MMS2 (E2 ubiquitin-conjugating protein) in Candida albicans

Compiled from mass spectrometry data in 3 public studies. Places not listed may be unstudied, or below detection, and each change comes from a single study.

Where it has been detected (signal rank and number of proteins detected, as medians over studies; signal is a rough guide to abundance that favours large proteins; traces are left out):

• cultured cells: rank 1100 of 3800 (2 studies, 780 to 1500)
• bone marrow-derived macrophages (Mus musculus with Candida albicans): rank 5200 of 9300 (1 study)

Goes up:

• YNB-NAG vs YNB minimal medium — Candida albicans SC5314 cells — 1.8x (n=4)
• 60 min copper stress vs before copper, wild type — Candida albicans cells — 1.6x (n=2)